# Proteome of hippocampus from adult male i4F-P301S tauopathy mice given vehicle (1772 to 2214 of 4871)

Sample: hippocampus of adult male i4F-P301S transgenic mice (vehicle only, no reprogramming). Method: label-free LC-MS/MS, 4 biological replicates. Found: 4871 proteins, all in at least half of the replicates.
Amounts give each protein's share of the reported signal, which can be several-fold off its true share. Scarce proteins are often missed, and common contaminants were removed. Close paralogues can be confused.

1772. Herc4 | 49 ppm
1773. Apoa2 | 49 ppm
1774. Slc4a4 | 49 ppm
1775. Smarcc2 | 49 ppm
1776. Uba5 | 49 ppm
1777. Lamtor2 | 49 ppm
1778. Ncoa5 | 49 ppm
1779. Nipsnap3b | 49 ppm
1780. Gcn1 | 49 ppm
1781. Stx4 | 49 ppm
1782. Col6a2 | 49 ppm
1783. Csad | 49 ppm
1784. Rpl21 | 49 ppm
1785. Cfh | 48 ppm
1786. Ranbp3 | 48 ppm
1787. Gatm | 48 ppm
1788. Trappc4 | 48 ppm
1789. Pten | 48 ppm
1790. Fam162a | 48 ppm
1791. Tmod1 | 48 ppm
1792. Ranbp2 | 48 ppm
1793. Naa15 | 48 ppm
1794. Ensa | 48 ppm
1795. Coro2a | 48 ppm
1796. Elfn2 | 48 ppm
1797. Ubxn1 | 48 ppm
1798. Metap2 | 48 ppm
1799. Nrdc | 48 ppm
1800. Tmx4 | 48 ppm
1801. Cdc42ep4 | 47 ppm
1802. Nans | 47 ppm
1803. Fahd1 | 47 ppm
1804. Rin1 | 47 ppm
1805. Ric8a | 47 ppm
1806. Timm29 | 47 ppm
1807. Cep170 | 47 ppm
1808. Snrpg | 47 ppm
1809. Adam10 | 47 ppm
1810. Prrt3 | 47 ppm
1811. Rab8a | 47 ppm
1812. Gng13 | 47 ppm
1813. Ncf4 | 47 ppm
1814. Efl1 | 47 ppm
1815. Grcc10 | 47 ppm
1816. Prex1 | 47 ppm
1817. Opalin | 47 ppm
1818. Dhdh | 47 ppm
1819. Prps2 | 47 ppm
1820. Tmem11 | 47 ppm
1821. Nlgn2 | 47 ppm
1822. Tbcd | 47 ppm
1823. Sf3a3 | 46 ppm
1824. Chmp3 | 46 ppm
1825. Fth1 | 46 ppm
1826. Krt18 | 46 ppm
1827. Papss1 | 46 ppm
1828. Ppp6r2 | 46 ppm
1829. Syt12 | 46 ppm
1830. Araf | 46 ppm
1831. Abhd6 | 46 ppm
1832. Cacnb3 | 46 ppm
1833. Rnf14 | 46 ppm
1834. Eif2s3x | 46 ppm
1835. Faah | 46 ppm
1836. Slc38a3 | 46 ppm
1837. Ssr4 | 46 ppm
1838. Sh2d5 | 46 ppm
1839. Khdrbs1 | 46 ppm
1840. Evl | 46 ppm
1841. Homer1 | 46 ppm
1842. Ubr4 | 46 ppm
1843. Tinagl1 | 46 ppm
1844. Celf1 | 46 ppm
1845. Mtmr9 | 46 ppm
1846. Grm2 | 46 ppm
1847. Polr2a | 46 ppm
1848. Ist1 | 46 ppm
1849. Begain | 46 ppm
1850. Sart3 | 45 ppm
1851. Copz1 | 45 ppm
1852. Rpl9 | 45 ppm
1853. Krt8 | 45 ppm
1854. Hdac11 | 45 ppm
1855. Syt2 | 45 ppm
1856. Kiaa1549 | 45 ppm
1857. Ddi2 | 45 ppm
1858. Sri | 45 ppm
1859. Dctn1 | 45 ppm
1860. Ptges2 | 45 ppm
1861. Prkcb | 45 ppm
1862. Rab4a | 45 ppm
1863. Mtmr2 | 44 ppm
1864. Csk | 44 ppm
1865. Cc2d1a | 44 ppm
1866. Ubl4a | 44 ppm
1867. Khdrbs3 | 44 ppm
1868. Tbcc | 44 ppm
1869. Dnajb4 | 44 ppm
1870. G3bp1 | 44 ppm
1871. Cpox | 44 ppm
1872. Bag3 | 44 ppm
1873. Ppp1r12c | 44 ppm
1874. Vti1b | 44 ppm
1875. Arfgap2 | 44 ppm
1876. Chchd2 | 43 ppm
1877. Rbbp4 | 43 ppm
1878. Agap1 | 43 ppm
1879. Coq5 | 43 ppm
1880. Ppp2r5b | 43 ppm
1881. Kyat3 | 43 ppm
1882. Lgals3 | 43 ppm
1883. Ube2d2b | 43 ppm
1884. Gga3 | 43 ppm
1885. Arhgap21 | 43 ppm
1886. Tenm4 | 43 ppm
1887. Itga6 | 43 ppm
1888. Uts2 | 43 ppm
1889. Arl8a | 43 ppm
1890. Arhgap5 | 43 ppm
1891. Cnot1 | 43 ppm
1892. Mapt | 43 ppm
1893. Rpl35 | 43 ppm
1894. Stum | 43 ppm
1895. Eif5b | 42 ppm
1896. Cd9 | 42 ppm
1897. Naga | 42 ppm
1898. Bcap31 | 42 ppm
1899. Rit2 | 42 ppm
1900. Timm8b | 42 ppm
1901. Acot9 | 42 ppm
1902. Adgrb3 | 42 ppm
1903. Nup214 | 42 ppm
1904. Isca2 | 42 ppm
1905. Snrpa1 | 42 ppm
1906. Wipf2 | 42 ppm
1907. Arf4 | 42 ppm
1908. Pgk1 | 42 ppm
1909. H1-0 | 42 ppm
1910. Micu1 | 42 ppm
1911. Sgtb | 42 ppm
1912. Tsfm | 42 ppm
1913. Stxbp5 | 42 ppm
1914. Srsf5 | 42 ppm
1915. Oscp1 | 42 ppm
1916. Usp11 | 42 ppm
1917. Mpc1 | 42 ppm
1918. Dock3 | 42 ppm
1919. Plcb3 | 42 ppm
1920. Larp1 | 41 ppm
1921. Trnt1 | 41 ppm
1922. Lamp2 | 41 ppm
1923. Prpf8 | 41 ppm
1924. Trim28 | 41 ppm
1925. Nub1 | 41 ppm
1926. Nudt5 | 41 ppm
1927. Vps33a | 41 ppm
1928. Ube2d3 | 41 ppm
1929. Arhgap26 | 41 ppm
1930. Nrn1 | 41 ppm
1931. Lnpk | 41 ppm
1932. Armc1 | 41 ppm
1933. Nup98 | 41 ppm
1934. Txndc12 | 41 ppm
1935. Lag3 | 41 ppm, seen in 3 of 4
1936. Sst | 41 ppm
1937. Nell2 | 41 ppm
1938. Prkar1b | 41 ppm
1939. Rasgrf1 | 41 ppm
1940. Tmem33 | 41 ppm
1941. Wdr54 | 40 ppm
1942. Ddx3x | 40 ppm
1943. Abracl | 40 ppm
1944. Urod | 40 ppm
1945. Zfyve1 | 40 ppm
1946. Tdrkh | 40 ppm
1947. Dnajb11 | 40 ppm
1948. Ranbp6 | 40 ppm
1949. Mdp1 | 40 ppm
1950. Stat3 | 40 ppm
1951. Mlst8 | 40 ppm
1952. H2az1 | 40 ppm
1953. Mlec | 40 ppm
1954. Gyg1 | 40 ppm
1955. Cygb | 40 ppm
1956. Ppp2r5a | 40 ppm
1957. Naprt | 40 ppm
1958. Aarsd1 | 40 ppm
1959. Pakap | 40 ppm
1960. Pcsk2 | 40 ppm
1961. Aprt | 40 ppm
1962. Chp1 | 40 ppm
1963. Sec16a | 40 ppm
1964. Anp32b | 39 ppm
1965. Rpl10 | 39 ppm
1966. Sik3 | 39 ppm
1967. Eef1d | 39 ppm
1968. Abcf2 | 39 ppm
1969. Gng10 | 39 ppm
1970. Sec23ip | 39 ppm
1971. Ptpn1 | 39 ppm
1972. Scai | 39 ppm
1973. Pcnp | 39 ppm
1974. Stam | 39 ppm
1975. Frrs1l | 39 ppm
1976. Crtc1 | 39 ppm
1977. Ergic1 | 39 ppm
1978. Fnta | 39 ppm
1979. Nf1 | 39 ppm
1980. Tbc1d17 | 39 ppm
1981. Pkia | 39 ppm
1982. Ppm1g | 38 ppm
1983. Bola1 | 38 ppm
1984. Psmg1 | 38 ppm
1985. Gnai3 | 38 ppm
1986. Anpep | 38 ppm
1987. Atpaf1 | 38 ppm
1988. Tecr | 38 ppm
1989. Stmn2 | 38 ppm
1990. Rgs10 | 38 ppm
1991. Uap1 | 38 ppm
1992. Apex1 | 38 ppm
1993. Pacs2 | 38 ppm
1994. Tmem30a | 38 ppm
1995. Dnaja4 | 38 ppm
1996. Crtac1 | 38 ppm
1997. Trappc10 | 38 ppm
1998. Ctss | 38 ppm
1999. Stk24 | 38 ppm
2000. Gfod1 | 38 ppm
2001. Sap18 | 38 ppm
2002. Mydgf | 38 ppm
2003. Lrrc4b | 38 ppm
2004. Necap2 | 38 ppm
2005. Pcbd2 | 37 ppm
2006. Erc1 | 37 ppm
2007. Sorl1 | 37 ppm
2008. Ociad1 | 37 ppm
2009. Fam131b | 37 ppm
2010. Hsdl2 | 37 ppm
2011. Gstz1 | 37 ppm
2012. Kifap3 | 37 ppm
2013. Fkbp5 | 37 ppm
2014. Gbe1 | 37 ppm
2015. Rpl14 | 37 ppm
2016. Ppp1r2 | 37 ppm
2017. Elp3 | 37 ppm
2018. Vps33b | 37 ppm
2019. Ggps1 | 37 ppm
2020. Acsl3 | 37 ppm
2021. Dmac2l | 37 ppm
2022. Pik3r4 | 37 ppm
2023. Tfrc | 37 ppm
2024. Iqgap1 | 37 ppm
2025. Gstk1 | 37 ppm
2026. Prpsap1 | 37 ppm
2027. Gnpda2 | 37 ppm
2028. Gde1 | 37 ppm
2029. Tra2a | 37 ppm
2030. Mtdh | 36 ppm
2031. Isoc1 | 36 ppm
2032. Mturn | 36 ppm
2033. Sema7a | 36 ppm
2034. Emc8 | 36 ppm
2035. Sars2 | 36 ppm
2036. Arl2 | 36 ppm
2037. Fam120c | 36 ppm
2038. Stx6 | 36 ppm
2039. Ccdc136 | 36 ppm
2040. RtcA | 36 ppm
2041. Kit | 36 ppm
2042. Efnb3 | 36 ppm
2043. Sdcbp | 36 ppm
2044. Tbc1d9b | 36 ppm
2045. Cpne2 | 36 ppm
2046. Srp68 | 36 ppm
2047. Slc25a46 | 36 ppm
2048. Rab2b | 36 ppm
2049. Armc10 | 36 ppm
2050. Rbm14 | 36 ppm
2051. Gpc4 | 36 ppm
2052. Coq6 | 36 ppm
2053. Hnrnpul1 | 36 ppm
2054. Icam1 | 36 ppm
2055. Hip1 | 36 ppm
2056. Adgrl1 | 35 ppm
2057. M6pr | 35 ppm
2058. Lamtor1 | 35 ppm
2059. Ampd3 | 35 ppm
2060. Rpl24 | 35 ppm
2061. Trio | 35 ppm
2062. Dnajc8 | 35 ppm
2063. Ap3s2 | 35 ppm
2064. Zyx | 35 ppm
2065. Clpb | 35 ppm
2066. Chmp1a | 35 ppm
2067. Gnb4 | 35 ppm
2068. Lynx1 | 35 ppm
2069. Kpna4 | 35 ppm
2070. Opa3 | 35 ppm
2071. G6pdx | 35 ppm
2072. Flii | 35 ppm
2073. Fgf1 | 35 ppm
2074. Golga7 | 35 ppm
2075. Msrb2 | 35 ppm
2076. Myadm | 35 ppm
2077. Nup155 | 34 ppm
2078. Hsd17b12 | 34 ppm
2079. Marcksl1 | 34 ppm
2080. Pa2g4 | 34 ppm
2081. Nwd2 | 34 ppm
2082. Pam | 34 ppm
2083. Acss2 | 34 ppm
2084. Luzp1 | 34 ppm
2085. Map1lc3b | 34 ppm
2086. Smc1a | 34 ppm
2087. Ylpm1 | 34 ppm
2088. Ube2i | 34 ppm
2089. Ctbp2 | 34 ppm
2090. Amdhd2 | 34 ppm
2091. Rabif | 34 ppm
2092. Lsm8 | 34 ppm
2093. Galnt2 | 34 ppm
2094. Apba2 | 34 ppm
2095. Abcb8 | 34 ppm
2096. Nectin1 | 34 ppm
2097. Plcxd3 | 34 ppm
2098. Tsnax | 34 ppm
2099. Abraxas2 | 34 ppm
2100. Ca14 | 34 ppm
2101. Abhd12 | 34 ppm
2102. Wasf2 | 34 ppm
2103. Btbd8 | 34 ppm
2104. Cfap418 | 34 ppm
2105. Ahsg | 34 ppm
2106. Tbc1d15 | 34 ppm
2107. Arfgef3 | 33 ppm
2108. Nme3 | 33 ppm
2109. Ipo4 | 33 ppm
2110. Eif3h | 33 ppm
2111. Ttc9b | 33 ppm
2112. Srp9 | 33 ppm
2113. Wdr82 | 33 ppm
2114. Mrps23 | 33 ppm
2115. Entpd2 | 33 ppm
2116. Gamt | 33 ppm
2117. Lmtk3 | 33 ppm
2118. Rab9b | 33 ppm
2119. Lyrm4 | 33 ppm
2120. Mcrip1 | 33 ppm
2121. Necab2 | 33 ppm
2122. Ppp1r1a | 33 ppm
2123. Lnpep | 33 ppm
2124. Grm7 | 33 ppm
2125. Prrt1 | 33 ppm
2126. Thumpd1 | 33 ppm
2127. Epb41l1 | 33 ppm
2128. Ago2 | 33 ppm
2129. Tcea1 | 33 ppm
2130. Serpina1a | 33 ppm
2131. Cmas | 33 ppm
2132. Rpl18a | 33 ppm
2133. Nudt10 | 33 ppm
2134. Slc30a3 | 33 ppm
2135. Grin1 | 33 ppm
2136. Mcam | 33 ppm
2137. Atp2a2 | 33 ppm
2138. Srpk2 | 32 ppm
2139. Abhd10 | 32 ppm
2140. Igsf21 | 32 ppm
2141. Cyld | 32 ppm
2142. Zfr | 32 ppm
2143. Nova2 | 32 ppm
2144. Taco1 | 32 ppm
2145. Pde6d | 32 ppm
2146. Chmp5 | 32 ppm
2147. Coq8a | 32 ppm
2148. Rpl19 | 32 ppm
2149. Ap1s1 | 32 ppm
2150. Dagla | 32 ppm
2151. Ufsp2 | 32 ppm
2152. Serpina3n | 32 ppm
2153. Mff | 32 ppm
2154. Carhsp1 | 32 ppm
2155. Atp9a | 32 ppm
2156. Nrbp2 | 32 ppm
2157. Tmed9 | 32 ppm
2158. F8a1 | 32 ppm
2159. Slc1a4 | 32 ppm
2160. Habp4 | 32 ppm
2161. Rbm25 | 32 ppm
2162. Bola2 | 32 ppm
2163. Mpp3 | 32 ppm
2164. Hapln3 | 32 ppm
2165. Rpl36a | 32 ppm
2166. Dnajc9 | 32 ppm
2167. Serpinh1 | 32 ppm
2168. Sar1b | 32 ppm
2169. Abcb7 | 32 ppm
2170. Serpine2 | 32 ppm
2171. Sirt5 | 32 ppm
2172. Hddc2 | 32 ppm
2173. Vasp | 32 ppm
2174. Fmn2 | 31 ppm
2175. Sardh | 31 ppm
2176. Clptm1 | 31 ppm
2177. Sumo1 | 31 ppm
2178. Psmb8 | 31 ppm
2179. Abcd3 | 31 ppm
2180. Tceal5 | 31 ppm
2181. Dgkq | 31 ppm
2182. Ces1c | 31 ppm
2183. Ndufaf3 | 31 ppm
2184. Dtymk | 31 ppm
2185. Ap3s1 | 31 ppm
2186. Adgrg1 | 31 ppm
2187. Tomm34 | 31 ppm
2188. Trappc5 | 31 ppm
2189. Gmppa | 31 ppm
2190. Banf1 | 31 ppm
2191. Rab23 | 31 ppm
2192. Eif2b5 | 31 ppm
2193. Coa3 | 31 ppm
2194. Ssrp1 | 31 ppm
2195. Gga1 | 31 ppm
2196. Nop58 | 31 ppm
2197. Tnpo2 | 31 ppm
2198. Mesd | 31 ppm
2199. Tial1 | 31 ppm
2200. Wdr26 | 31 ppm
2201. Agpat3 | 31 ppm
2202. Slc25a23 | 31 ppm
2203. Vps36 | 31 ppm
2204. Aamdc | 31 ppm
2205. Rab39b | 30 ppm
2206. Htra1 | 30 ppm
2207. Cpt1c | 30 ppm
2208. Atp6v0c | 30 ppm
2209. Acot1 | 30 ppm
2210. Acox1 | 30 ppm
2211. Fkbp1b | 30 ppm
2212. Cyb5a | 30 ppm
2213. Acbd6 | 30 ppm
2214. Pcbp3 | 30 ppm